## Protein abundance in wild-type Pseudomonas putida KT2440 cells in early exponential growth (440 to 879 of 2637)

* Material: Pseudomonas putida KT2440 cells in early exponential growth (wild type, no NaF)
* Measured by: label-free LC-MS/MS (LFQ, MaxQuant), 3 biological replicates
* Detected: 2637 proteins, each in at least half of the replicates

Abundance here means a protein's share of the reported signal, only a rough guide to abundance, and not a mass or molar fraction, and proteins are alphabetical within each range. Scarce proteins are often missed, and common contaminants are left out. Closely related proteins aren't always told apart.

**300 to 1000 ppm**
Gene,Name
acsA1,Acetyl-coenzyme A synthetase 1
aroA,3-phosphoshikimate 1-carboxyvinyltransferase
aroC,Chorismate synthase
aroF-I,Phospho-2-dehydro-3-deoxyheptonate aldolase
asd,Aspartate-semialdehyde dehydrogenase
bamA,Outer membrane protein assembly factor BamA
bamB,Outer membrane protein assembly factor BamB
cc,Cytochrome c4
ccoO-I,"Cytochrome c oxidase subunit, cbb3-type"
chrR,Quinone reductase
cobW,Protein CobW
cpo,Non-heme chloroperoxidase
cysS,Cysteine--tRNA ligase
dnaG,DNA primase
dppA-III,Dipeptide ABC transporter-periplasmic binding protein
dsbA,Thiol:disulfide interchange protein
eco,Ecotin
fabF,3-oxoacyl-[acyl-carrier-protein] synthase 2
fadB,Fatty acid oxidation complex subunit alpha
fbp,"Fructose-1,6-bisphosphatase class 1"
ffh,Signal recognition particle protein
fliY,Periplasmic cystine-binding protein
fumC,Fumarate hydratase class II
fumC-I,Fumarate hydratase class II
gcdH,Glutaryl-CoA dehydrogenase
gdhB,Glutamate dehydrogenase
glmM,Phosphoglucosamine mutase
gloA,Lactoylglutathione lyase
glpK,Glycerol kinase
gltX,Glutamate--tRNA ligase
glyS,Glycine--tRNA ligase beta subunit
hbdH,3-hydroxybutyrate dehydrogenase
hemB,Delta-aminolevulinic acid dehydratase
hflK,Protein HflK
hinT,Aminoacyl-adenylate hydrolase/purine nucleoside phosphoramidase
hisB,Imidazoleglycerol-phosphate dehydratase
hisG,ATP phosphoribosyltransferase
hisS,Histidine--tRNA ligase
hutH,Histidine ammonia-lyase
hyuC,N-carbamoyl-beta-alanine amidohydrolase/allantoine amidohydrolase 2
ibpA,Small heat shock protein IbpA
ilvD,Dihydroxy-acid dehydratase
ilvI,Acetolactate synthase
ispB,Octaprenyl diphosphate synthase
katA,Catalase
kdsA1,2-dehydro-3-deoxyphosphooctonate aldolase 1
kdsA2,2-dehydro-3-deoxyphosphooctonate aldolase 2
lepA,Elongation factor 4
leuA,2-isopropylmalate synthase
lon-II,Lon protease
lptA,Lipopolysaccharide export system protein LptA
map,Methionine aminopeptidase
mcpS,Methyl-accepting chemotaxis protein McpS
mdeA,L-methionine gamma-lyase
metF,Methylenetetrahydrofolate reductase
mnmC,tRNA 5-methylaminomethyl-2-thiouridine biosynthesis bifunctional protein MnmC
mnmG,tRNA uridine 5-carboxymethylaminomethyl modification enzyme MnmG
msrA,Peptide methionine sulfoxide reductase MsrA
nuoI,NADH-quinone oxidoreductase subunit I
nusB,Transcription antitermination protein NusB
oprC,Outer membrane copper receptor OprC
panB,3-methyl-2-oxobutanoate hydroxymethyltransferase
petA,Ubiquinol-cytochrome c reductase iron-sulfur subunit
pheS,Phenylalanine--tRNA ligase alpha subunit
phhA,Phenylalanine-4-hydroxylase
PP_0086,Dodecin flavoprotein
PP_0308,Putative dipeptidase
PP_0546,Sigma-54 dependent transcriptional regulator
PP_0581,3-oxoacyl-(Acyl-carrier-protein) reductase
PP_0673,Uncharacterized protein
PP_0750,Aminopeptidase
PP_0855,Ancillary SecYEG translocon subunit
PP_0886,DUF541 domain-containing protein
PP_0893,ThiJ/PfpI family protein
PP_1143,3-hydroxyisobutyrate dehydrogenase family protein
PP_1235,Thioredoxin peroxidase
PP_1238,Putative Lipoprotein
PP_1246,Uncharacterized protein
PP_1249,DUF4223 domain-containing protein
PP_1411,GGDEF domain protein
PP_1526,Putative Beta-(1-3)-glucosyl transferase
PP_1776,Mannose-1-phosphate guanylyltransferase
PP_1787,Tetratricopeptide repeat protein
PP_1816,"Alcohol dehydrogenase, zinc-containing"
PP_1910,Large ribosomal RNA subunit accumulation protein YceD
PP_1979,Putative Hydrolase
PP_2084,Putative 4-hydroxy-4-methyl-2-oxoglutarate aldolase
PP_2110,Putative ribosomal large subunit pseudouridine synthase
PP_2132,Universal stress protein
PP_2215,Acetyl-CoA acetyltransferase
PP_2380,Transporter
PP_2947,"Putative Transcriptional regulator MvaT, P16 subunit"
PP_3191,Putative threonine ammonia-lyase / dehydratase
PP_3443,Putative glyceraldehyde-3-phosphate dehydrogenase
PP_3593,"Amino acid ABC transporter, periplasmic binding protein"
PP_3611,Uncharacterized protein
PP_3706,RimK domain-containing protein
PP_4268,Nucleoid-associated protein PP_4268
PP_4364,Putative Anti-sigma F factor antagonist
PP_4379,Beta-ketoacyl-acyl-carrier-protein synthase I
PP_4476,Topoisomerase II
PP_4665,Cupin_3 domain-containing protein
PP_4684,APH domain-containing protein
PP_4802,UPF0250 protein PP_4802
PP_4817,MaoC domain protein
PP_5201,UPF0149 protein PP_5201
PP_5232,Transcriptional regulator SutA RNAP-binding domain-containing protein
PP_5267,Putative cytochrome c5
PP_5319,Lipoprotein
PP_5737,Uncharacterized protein
prpB,2-methylisocitrate lyase
purT,Formate-dependent phosphoribosylglycinamide formyltransferase
pycA,Pyruvate carboxylase subunit A
pyrE,Orotate phosphoribosyltransferase
ribAB-I,"3,4-dihydroxy-2-butanone 4-phosphate synthase"
ribD,Riboflavin biosynthesis protein RibD
rpe,Ribulose-phosphate 3-epimerase
rph,Ribonuclease PH
sdhC,Succinate dehydrogenase cytochrome b556 subunit
secA,Protein translocase subunit SecA
sodA,Superoxide dismutase
soxA,Sarcosine oxidase subunit alpha
surA,Chaperone SurA
tgt,Queuine tRNA-ribosyltransferase
topA,DNA topoisomerase 1
tpiA,Triosephosphate isomerase
trpS,Tryptophan--tRNA ligase
ubiD,3-octaprenyl-4-hydroxybenzoate carboxy-lyase
ubiE,Ubiquinone/menaquinone biosynthesis C-methyltransferase UbiE
upp,Uracil phosphoribosyltransferase
ycaC-I,Putative hydrolase
yciO,Putative maturation enzyme

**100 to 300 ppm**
Gene,Protein name
acd,Short-chain acyl-CoA dehydrogenase
acnA-II,Aconitate hydratase
ahpF,Alkyl hydroperoxide reductase subunit F
alaA,Glutamate-pyruvate aminotransferase
alaC,Aminotransferase
aldA,Putative aldehyde dehydrogenase
alg8,Glycosyltransferase alg8
aphA,Acetylpolyamine aminohydrolase
apt,Adenine phosphoribosyltransferase
argA,Amino-acid acetyltransferase
argH,Argininosuccinate lyase
astA-I,"Arginine N-succinyltransferase, subunit beta"
astA-II,"Arginine N-succinyltransferase, subunit alpha"
astB,N-succinylarginine dihydrolase
astD,N-succinylglutamate 5-semialdehyde dehydrogenase
atpE,ATP synthase subunit c
bamD,Outer membrane protein assembly factor BamD
bfr-II,Bacterioferritin
ccoO-II,"Cytochrome c oxidase subunit, cbb3-type"
clpA,ATP-dependent serine protease
cmk,Cytidylate kinase
coaD,Phosphopantetheine adenylyltransferase
cobJ,Precorrin-3B C17-methyltransferase
cpoB,Cell division coordinator CpoB
cpsG,Phosphomannomutase
cspD,Cold shock-like protein CspD
ctpA,Carboxy-terminal-processing protease
cyaY,Iron-sulfur cluster assembly protein CyaY
cycH,Cytochrome c-type biogenesis protein
cysB,Transcriptional dual regulator / CysB-O-acetyl-L-serine
cysH,Adenosine 5-phosphosulfate reductase
cysI,"Sulphite reductase hemoprotein, beta subunit"
cysNC,Sulfate adenylyltransferase subunit 1
dadA2,D-amino acid dehydrogenase 2
dapC,"N-succinyl-L,L-diaminopimelate aminotransferase alternative"
ddlB,D-alanine--D-alanine ligase B
def1,Peptide deformylase 1
degS,Probable periplasmic serine endoprotease DegP-like
dgcA,Putative dimethylglycine dehydrogenase subunit
dnaA,Chromosomal replication initiator protein DnaA
dpkA,Delta 1-piperideine-2-carboxylate reductase
dppA-II,Dipeptide ABC transporter-periplasmic binding protein
dsbG,Thiol:disulfide interchange protein
dut,Deoxyuridine 5'-triphosphate nucleotidohydrolase
elbB,Glyoxalase
engB,Probable GTP-binding protein EngB
epd,D-erythrose 4-phosphate dehydrogenase
era,GTPase Era
fadA,3-ketoacyl-CoA thiolase
fadBA,3-hydroxyacyl-CoA dehydrogenase type-2
fbpA,Putative iron(III)
fklB-II,Peptidyl-prolyl cis-trans isomerase
fkpB,Peptidyl-prolyl cis-trans isomerase
fliG,Flagellar motor switch protein FliG
fmt,Methionyl-tRNA formyltransferase
folE1,GTP cyclohydrolase 1 1
fpr-I,Ferredoxin--NADP(+) reductase
fruB,Phosphoenolpyruvate--protein phosphotransferase
ftsH,ATP-dependent zinc metalloprotease FtsH
ftsY,Signal recognition particle receptor FtsY
fusB,Elongation factor G 2
gapA,Glyceraldehyde-3-phosphate dehydrogenase
gbcB,Putative glycine-betaine dioxygenase subunit
gcvT,Aminomethyltransferase
gcvT-I,Aminomethyltransferase
glgX,Glycogen debranching enzyme
glmS,Glutamine--fructose-6-phosphate aminotransferase [isomerizing]
glpD,Glycerol-3-phosphate dehydrogenase
glpE,Thiosulfate sulfurtransferase GlpE
gntZ,"Putative 6-phosphogluconate dehydrogenase, decarboxylating"
gnuK,Gluconokinase
gpsA,Glycerol-3-phosphate dehydrogenase [NAD(P)+]
gpx,Glutathione peroxidase
gqr,Glutathionyl-hydroquinone reductase
grxC,Glutaredoxin
gshA,Glutamate--cysteine ligase
gtsA,"Mannose/glucose ABC transporter, glucose-binding periplasmic protein"
hbd,3-hydroxybutyryl-CoA dehydrogenase
hemC,Porphobilinogen deaminase
hemE,Uroporphyrinogen decarboxylase
hflC,Protein HflC
hisC,Histidinol-phosphate aminotransferase
hisD,Histidinol dehydrogenase
hisF,Imidazole glycerol phosphate synthase subunit HisF
hisI,Phosphoribosyl-AMP cyclohydrolase
hisP,Histidine lysine / arginine / ornithine ABC transporter-ATP binding subunit
hisZ,ATP phosphoribosyltransferase regulatory subunit
hldE,Bifunctional protein HldE
hom,Homoserine dehydrogenase
hscA,Chaperone protein HscA homolog
hsdM,Site-specific DNA-methyltransferase (adenine-specific)
hsdS,"Type I restriction-modification system, S subunit"
hupA,DNA-binding protein HU-alpha
ilvH,Acetolactate synthase small subunit
ispG,4-hydroxy-3-methylbut-2-en-1-yl diphosphate synthase (flavodoxin)
kdsB,3-deoxy-manno-octulosonate cytidylyltransferase
kdsD,Arabinose 5-phosphate isomerase
leuB,3-isopropylmalate dehydrogenase
ligA,DNA ligase
lipA,Lipoyl synthase
lipB,Octanoyltransferase
livG,Branched chain amino acid transporter-ATP binding subunit
lldD,L-lactate dehydrogenase
lolA,Outer-membrane lipoprotein carrier protein
lptB,Lipopolysaccharide export system ATP-binding protein LptB
lptD,LPS-assembly protein LptD
lptE,LPS-assembly lipoprotein LptE
lysA-II,Diaminopimelate decarboxylase
mccB,Methylcrotonyl-CoA carboxylase biotin-containing subunit beta
metN1,Methionine import ATP-binding protein MetN 1
metZ,O-succinylhomoserine sulfhydrylase
minE,Cell division topological specificity factor
mnmA,tRNA-specific 2-thiouridylase MnmA
mpl,"UDP-N-acetylmuramate--L-alanyl-gamma-D-glutamyl-meso-2,6-diaminoheptandioate ligase"
murC,UDP-N-acetylmuramate--L-alanine ligase
murE,"UDP-N-acetylmuramoyl-L-alanyl-D-glutamate--2,6-diaminopimelate ligase"
murF,UDP-N-acetylmuramoyl-tripeptide--D-alanyl-D-alanine ligase
murG,UDP-N-acetylglucosamine--N-acetylmuramyl-(pentapeptide) pyrophosphoryl-undecaprenol N-acetylglucosamine transferase
nadC,Nicotinate-nucleotide diphosphorylase (carboxylating)
nadE,NH(3)-dependent NAD(+) synthetase
nuoE,NADH-quinone oxidoreductase subunit E
ompR,Two-component system DNA-binding response transcriptional dual regulator
opgG,Glucans biosynthesis protein G
oxyR,Oxidative and nitrosative stress transcriptional dual regulator
paaG,"1,2-epoxyphenylacetyl-CoA isomerase"
paaZ,"Oxepin-CoA hydrolase/3-oxo-5,6-dehydrosuberyl-CoA semialdehyde dehydrogenase"
panC,Pantothenate synthetase
parB,Probable chromosome-partitioning protein ParB
pdxH,Pyridoxine/pyridoxamine 5'-phosphate oxidase
pdxJ,Pyridoxine 5'-phosphate synthase
pepN,Aminopeptidase N
pgi1,Glucose-6-phosphate isomerase 1
pgl,6-phosphogluconolactonase
pgm,"Phosphoglucomutase (alpha-D-glucose-1,6-bisphosphate-dependent)"
pheA,Bifunctional chorismate mutase/prephenate dehydratase
pmbA,Regulatory protease
pntAA,Pyridine nucleotide transhydrogenase subunit alpha
ppiA,Peptidyl-prolyl cis-trans isomerase
ppk,Polyphosphate kinase
PP_0002,Uncharacterized protein PP_0002
PP_0018,TIGR04255 family protein
PP_0087,DUF1161 domain-containing protein
PP_0202,CBS domain-containing protein
PP_0287,AsmA domain-containing protein
PP_0309,V4R domain-containing protein
PP_0541,"Acetyltransferase, GNAT family"
PP_0591,Adenine deaminase
PP_0592,"Oxidoreductase, short chain dehydrogenase/reductase family"
PP_0596,Omega-amino acid--pyruvate aminotransferase
PP_0640,ATPase AAA-type core domain-containing protein
PP_0679,DUF3015 domain-containing protein
PP_0693,Chromosome partitioning protein ParA
PP_0695,Uncharacterized protein
PP_0759,Peptidase_M48 domain-containing protein
PP_0806,Putative Surface adhesion protein
PP_0852,"Transcriptional regulator, Cro/CI family"
PP_0919,ATPase
PP_1118,Recombinase-related protein
PP_1126,Putative Hydrolase
PP_1134,FAD-dependent protein C-terminal domain-containing protein
PP_1184,Dienelactone hydrolase family protein
PP_1212,CxxC_CXXC_SSSS domain-containing protein
PP_1214,Probable transcriptional regulatory protein PP_1214
PP_1245,SH3b domain-containing protein
PP_1325,Putative lipoprotein
PP_1358,Putative heme iron utilization protein
PP_1389,Oxaloacetate decarboxylase
PP_1430,Periplasmic serine endoprotease DegP-like
PP_1494,Response regulator/GGDEF domain protein
PP_1499,Flavohemoglobin expression-modulating QEGLA motif protein
PP_1663,Dehydrogenase
PP_1686,Glutathione peroxidase
PP_1789,"Hydrolase, haloacid dehalogenase-like family"
PP_1790,Putative Acylneuraminate cytidylyltransferase
PP_1792,"Glycosyl transferase, group 2 family protein"
PP_1795,Uncharacterized protein
PP_1826,"Hydrolase, isochorismatase family"
PP_2007,p-47-related protein
PP_2015,DUF1315 family protein
PP_2105,DUF883 domain-containing protein
PP_2220,"C4-type zinc finger protein, DksA/TraR family"
PP_2294,Uncharacterized protein
PP_2304,Putative Peptidyl-prolyl cis-trans isomerase D
PP_2320,YkuD domain-containing protein
PP_2396,DUF4174 domain-containing protein
PP_2486,"NADH-dependent flavin oxidoreductase, Oye family"
PP_2565,DNA helicase
PP_3126,Putative polysaccharide exported protein
PP_3145,DUF3313 domain-containing protein
PP_3232,"Acetyltransferase, GNAT family"
PP_3361,Putative aminotransferase
PP_3431,ThiJ/PfpI family protein
PP_3491,Enoly-coenzyme A hydratase/isomerase family protein
PP_3496,Endoribonuclease L-PSP
PP_3629,3-dmu-9_3-mt domain-containing protein
PP_3639,Alkylhydroperoxidase AhpD domain protein
PP_3662,AMP nucleosidase
PP_3801,"Putative Cation ABC transporter, periplasmic cation-binding protein"
PP_3822,Cytochrome c family protein
PP_3909,Uncharacterized protein
PP_3923,Phosphoglycerate mutase
PP_4054,DUF2934 domain-containing protein
PP_4104,Glutathione S-transferase family protein
PP_4108,2-aminoadipate transaminase
PP_4283,"Transcriptional regulator, GntR family"
PP_4315,Putative enzyme
PP_4332,Chemotaxis protein CheW
PP_4421,Putative aminotransferase
PP_4506,Putative NAD(P)H nitroreductase
PP_4545,Beta-ketodecanoyl-(Acyl-carrier-protein) synthase
PP_4552,MaoC-like domain-containing protein
PP_4588,Putative oxidoreductase (Nitroreductase family)
PP_4593,DUF465 domain-containing protein
PP_4707,OsmY-related protein
PP_4760,"Alcohol dehydrogenase, zinc-containing"
PP_4836,Copper chaperone PCu(A)C
PP_4881,"Putative Iron ABC transporter, periplasmic iron-binding protein"
PP_4975,Long-chain acyl-CoA thioester hydrolase family protein
PP_5008,Poly granule-associated protein
PP_5024,"Amino acid ABC transporter, periplasmic amino acid-binding protein"
PP_5077,SPOR domain-containing protein
PP_5126,HDOD domain-containing protein
PP_5292,Catabolite repression control protein
PP_5391,Uncharacterized protein
PP_5467,Uncharacterized protein
PP_5488,Uncharacterized protein
PP_5517,Uncharacterized protein
PP_5643,Uncharacterized protein
prc,Tail-specific protease prc
prfC,Peptide chain release factor 3
prlC,Oligopeptidase A
prmA,Ribosomal protein L11 methyltransferase
prmB,50S ribosomal protein L3 glutamine methyltransferase
proA,Gamma-glutamyl phosphate reductase
proB,Glutamate 5-kinase
proC,Pyrroline-5-carboxylate reductase
proI,Pyrroline-5-carboxylate reductase
psd,Phosphatidylserine decarboxylase proenzyme
ptxB,Phosphonate transport system-binding protein
puuD,Uricase/urate oxidase
pvdD,Non-ribosomal peptide synthetase
pvdJ,Non-ribosomal peptide synthetase (Subunit of ferribactin synthase)
pydX,NADP-dependent dihydropyrimidine dehydrogenase subunit
pyrB,Aspartate carbamoyltransferase catalytic subunit
queA,S-adenosylmethionine:tRNA ribosyltransferase-isomerase
queD,"6-carboxy-5,6,7,8-tetrahydropterin synthase"
rapA,RNA polymerase-associated protein RapA
regA,Photosynthetic apparatus regulatory protein RegA
relA,ATP:GTP 3-pyrophosphotransferase
rfbD,dTDP-4-dehydrorhamnose reductase
ribA,GTP cyclohydrolase-2
rlmN,Dual-specificity RNA methyltransferase RlmN
rnr,Ribonuclease R
rseP,Zinc metalloprotease
rsmA,Ribosomal RNA small subunit methyltransferase A
sbcB,Exodeoxyribonuclease I
sbp-I,Sulfate ABC transporter
sdhD,Succinate dehydrogenase hydrophobic membrane anchor subunit
secY,Protein translocase subunit SecY
serB,Phosphoserine phosphatase
serC,Phosphoserine aminotransferase
sohB,Putative inner membrane peptidase
soxB,Sarcosine oxidase subunit beta
soxD,Sarcosine oxidase subunit delta
soxG,Sarcosine oxidase subunit gamma
speA,Biosynthetic arginine decarboxylase
spuE,Spermidine/putrescine ABC transporter-periplasmic subunit
spuF,Spermidine/putrescine import ATP-binding protein PotA
spuI,Glutamylpolyamine synthetase
srmB,ATP-dependent DEAD-box RNA helicase require for 50S ribosomal subunit biogenesis
sspB,ClpXP protease specificity-enhancing factor
ssuB,Aliphatic sulfonates import ATP-binding protein SsuB
sthA,Soluble pyridine nucleotide transhydrogenase
tal,Transaldolase
thiI,tRNA sulfurtransferase
thrB,Homoserine kinase
thrC,Threonine synthase
thyA,Thymidylate synthase
trmA,tRNA/tmRNA (uracil-C(5))-methyltransferase
trmB,tRNA (guanine-N(7)-)-methyltransferase
trpB,Tryptophan synthase beta chain
trpE,Anthranilate synthase component 1
tsaD,tRNA N6-adenosine threonylcarbamoyltransferase
tsaE,tRNA threonylcarbamoyladenosine biosynthesis protein TsaE
ttg2F,Putative BolA family protein
ttgA,Probable efflux pump periplasmic linker TtgA
ttgC,Probable efflux pump outer membrane protein TtgC
ubiG,Ubiquinone biosynthesis O-methyltransferase
uup,ATP-binding protein Uup
vacJ,VacJ lipoprotein
xenB,Xenobiotic reductase B
ybeZ,PhoH domain-containing protein
ybiT,Putative ATP-binding component of a transport system
ycaO,Cofactor of beta-methylthiolation of ribosomal protein S12
ycgB,Putative type IV piliation protein
yciK,Putative oxidoreductase
ydcP,Putative peptidase
ydfG,"3-hydroxy acid dehydrogenase, NADP-dependent / malonic semialdehyde reductase"
ygiF,Putative thiamine triphosphatase
yhdW,Putative amino-acid ABC transporter-binding protein YhdW
yhgF,Putative transcriptional accessory protein
yhiI,Putative translation-related protein
yiaD,OmpA/MotB domain-containing protein
yidC,Membrane protein insertase YidC
yjdM,Uncharacterized protein
zapE,Cell division protein ZapE
zipA,Cell division protein ZipA
zwfA,Glucose-6-phosphate 1-dehydrogenase